Title: Aldehyde dehydrogenase ALDH2b (Os06g0270900), Oryza sativa

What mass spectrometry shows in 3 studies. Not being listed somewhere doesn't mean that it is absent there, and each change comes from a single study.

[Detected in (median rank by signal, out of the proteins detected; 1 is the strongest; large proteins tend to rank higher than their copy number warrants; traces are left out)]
  seed; #320 of 6000 (1 study)
  cultured cells; #290 of 1900 (1 study)

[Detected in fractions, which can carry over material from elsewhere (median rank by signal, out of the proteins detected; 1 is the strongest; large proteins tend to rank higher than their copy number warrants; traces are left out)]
  mature grain, starch granules; #210 of 1200 (1 study)